# LMAN2L, Lectin, mannose binding 2 like, Sus scrofa [I3LJD2]

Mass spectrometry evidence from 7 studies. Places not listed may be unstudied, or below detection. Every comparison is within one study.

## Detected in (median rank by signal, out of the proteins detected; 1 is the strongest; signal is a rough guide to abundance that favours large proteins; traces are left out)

* pituitary gland; no. 1700 of 6400 (1 study)
* granulosa cells; no. 2200 of 3700 (2 studies, 2100 to 2300)
* kidney; no. 2300 of 3300 (1 study)
* anterior pituitary cells; no. 3100 of 6400 (1 study)
* lung; no. 3900 of 6100 (1 study)
* pancreas; no. 4200 of 6900 (1 study)